Title: Protein changes when human iPSCs are differentiated into endothelial cells [1-314 of 2830]

Human induced pluripotent stem cells were differentiated over 21 days into vascular endothelial cells with a stepwise protocol of small molecules and growth factors. Whole-cell proteomes of the differentiated cells were compared with those of undifferentiated stem cells. The stem cell and endothelial cultures were grown in different media.

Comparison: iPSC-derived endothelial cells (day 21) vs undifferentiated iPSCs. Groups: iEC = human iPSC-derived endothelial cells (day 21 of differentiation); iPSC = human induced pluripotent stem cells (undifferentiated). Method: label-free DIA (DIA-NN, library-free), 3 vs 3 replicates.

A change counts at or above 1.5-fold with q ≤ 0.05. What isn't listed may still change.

Of 6693 proteins compared, 1339 were higher and 1491 lower in “iEC” than in “iPSC”.

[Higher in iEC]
gene	fold
TGM2	1300x
ANXA1	430x
LGALS1	230x
TGFB1I1	140x
FN1	95x
CAVIN1	80x
VIM	79x
FAM114A1	71x
SLC1A4	65x
MVP	65x
THBS1	61x
CD44	58x
PDLIM3	57x
ITGA4	52x
CRIP2	51x
AHNAK	46x
CHSY3	46x
CSRP1	45x
TGFBI	44x
ITGA3	44x
CDC42EP1	43x
HSPB1	42x
PTPRJ	42x
ENDOD1	37x
CROT	36x
FCGRT	36x
EHD2	33x
TAGLN	33x
COL4A2	33x
CCN2	33x
FLNC	32x
DAB2	32x
COL5A1	31x
CPM	29x
EFEMP1	28x
ANXA2	28x
AFAP1	26x
MCAM	25x
RFTN1	25x
KDELR3	24x
COL4A1	24x
TMEM263	24x
CAPN2	24x
NID2	23x
ALDH1L1	23x
RAB32	23x
DNAJB4	22x
NDRG1	22x
NEXN	21x
PLXND1	21x
SERPINB8	20x
ITPRID2	20x
PARVA	19x
FKBP9	19x
DES	19x
PAPSS2	19x
NEK7	19x
IKBIP	19x
SPARC	18x
MYOF	18x
FLT1	18x
LPCAT2	18x
FNDC3B	18x
TMCC3	17x
MRC2	17x
PRSS23	17x
ITGA1	17x
ANTXR2	17x
TAGLN2	17x
P4HA2	17x
TSPO	16x
PDLIM7	16x
LMNA	16x
CPQ	16x
CHURC1	16x
HTRA1	16x
ALDH1L2	16x
TSPAN15	15x

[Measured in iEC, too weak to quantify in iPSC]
gene_name	replicates_detected
SYNPO	3/3
ARHGDIB	3/3
ENG	3/3
BGN	3/3
ESAM	3/3
PLVAP	3/3
CAVIN2	3/3
LIMS3/LIMS4	3/3
IGFBP7	3/3
TRPV2	3/3
CDH5	3/3
POSTN	3/3
GIMAP4	3/3
ADGRF5	3/3
CAVIN3	3/3
CAV2	3/3
PALMD	3/3
ENTPD1	3/3
PTPRE	3/3
CLEC14A	3/3
MYLK2	3/3
CDH13	3/3
LRIG3	3/3
ITGA11	3/3
ICAM2	3/3
TGFB2	3/3
STING1	3/3
MMRN1	3/3
NPR3	3/3
WNT5A	3/3
TNFSF4	3/3
HTRA3	3/3
TNS1	3/3
GIMAP1	3/3
ITGB3	3/3
S1PR1	3/3
RBMS3	3/3
PLD1	3/3
PAPPA	3/3
LOX	3/3
FABP4	3/3
CERCAM	3/3
NR2F1/NR2F2	3/3
LRRC32	3/3
EXOC3L2	3/3
COL15A1	3/3
COL3A1	3/3
GBP2	3/3
CTHRC1	3/3
GREM1	3/3
SRPX	3/3
ACVRL1	3/3
EMP3	3/3
ARHGAP24	3/3
ADAM23	3/3
ABLIM3	3/3
CD274	3/3
THBD	3/3
TGFBR2	3/3
F13A1	3/3
CALCRL	3/3
ANGPT2	3/3
ESM1	3/3
ARHGAP29	3/3
PDCD1LG2	3/3
ANGPTL4	3/3
WIPF1	3/3
INHBA	3/3
WNT5B	3/3
LGALS9	3/3
TNFAIP3	3/3
CALHM5	3/3
EDEM1	3/3
PLXNA2	3/3
ERG	3/3
RUNX1	3/3
HGSNAT	3/3
VAMP5	3/3
THBS3	3/3

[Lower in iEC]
gene_name	fold
LIN28A	200x
DNMT3B	150x
CLDN6	130x
CDCA7L	69x
TOP2A	61x
DNMT3A	45x
MCM7	40x
RBPMS2	37x
MCM2	36x
MCM5	35x
CLU	35x
FANCI	35x
CBX2	34x
GPC4	32x
NUP210	32x
MCM4	31x
MCM6	31x
CKMT1A	31x
MAZ	29x
MAL2	29x
ZNF217	28x
CXADR	28x
EPCAM	27x
PTBP2	26x
CHAF1A	26x
ASS1	25x
NHERF1	25x
MCM3	25x
INCENP	24x
ALPL	24x
WDHD1	23x
RIF1	23x
CRABP2	23x
GLDC	22x
PSIP1	21x
ZNF462	21x
SINHCAF	21x
CHAF1B	20x
PDK3	20x
ARG2	20x
ZNF106	19x
GNAO1	18x
CYP2S1	18x
JADE1	17x
MDN1	16x
ING2	16x
DLGAP5	16x
MASTL	16x
FANCD2	16x
SLC29A1	15x
APOBEC3B	15x
PRIM2	15x
NSD2	15x
POLA1	14x
SREBF2	14x
PWWP2A	14x
BRD3	14x
QSER1	14x
CHEK1	14x
KPNA2	14x
APOE	13x
CDK1	13x
ZNF687	13x
NCAPD2	13x
SLC16A1	13x
TRIM24	13x
MTA3	13x
SIX4	12x
UTP11	12x
MCRS1	12x
L1TD1	12x
BEND3	12x
PATZ1	12x
CTDSPL2	12x
ZMYM2	12x
SMC2	12x
PHIP	12x
HELLS	12x

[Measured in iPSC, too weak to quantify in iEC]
gene	replicates_detected
CLDN3/CLDN6	3/3
CDH1	3/3
VSNL1	3/3
CRABP1	3/3
RCOR2	3/3
JARID2	3/3
CDCA5	3/3
EPHA1	3/3
CGN	3/3
MIEF2	3/3
RAB39B	3/3
ZIC2	3/3
SFRP2	3/3
CLDN7	3/3
PMEL	3/3
NR6A1	3/3
PRSS8	3/3
POU5F1	3/3
SPINT1	3/3
CDH3	3/3
LARGE2	3/3
ECT2	3/3
PRODH	3/3
CD74	3/3
SEMA6A	3/3
POLE2	3/3
SOX2	3/3
LCK	3/3
BRMS1	3/3
BUB1B	3/3
PRDM14	3/3
HSD11B2	3/3
EPHX3	3/3
MIS18A	3/3
LRRN1	3/3
ZNF511	3/3
ZNF48	3/3
B3GNT7	3/3
ZNF581	3/3
KHDRBS2	3/3
LSR	3/3
IGLON5	3/3
TACC3	3/3
SLC7A8	3/3
POLE	3/3
CACNA2D2	3/3
JADE2	3/3
PLCH1	3/3
RAD18	3/3
KIF18B	3/3
AGMAT	3/3
BRPF3	3/3
FRAS1	3/3
UGT8	3/3
ZNF483	3/3
ATP1A2	3/3
CRYM	3/3
MAD2L2	3/3
FLVCR1	3/3
DZIP3	3/3
LPAR2	3/3
NANOGP8/NANOGP1/NANOG	3/3
ACVR2A/ACVR2B	3/3
SH2D5	3/3
OIP5	3/3
SUV39H2	3/3
ORC6	3/3
MPP2	3/3
HIC2	3/3
IGSF1	3/3
USF1/USF2	3/3
HOOK1	3/3
TPD52	3/3
CAMSAP3	3/3
BARD1	3/3
OLFML3	3/3
PCGF6	3/3
COBL	3/3
HERC5	3/3

Endothelial junction and surface proteins, including VE-cadherin (CDH5), ESAM, endoglin and PLVAP, were found only after differentiation. Pluripotency and epithelial markers (LIN28A, DNMT3B, claudin-6, EPCAM, E-cadherin) fall sharply. The whole MCM replication-licensing complex also drops, consistent with slower proliferation.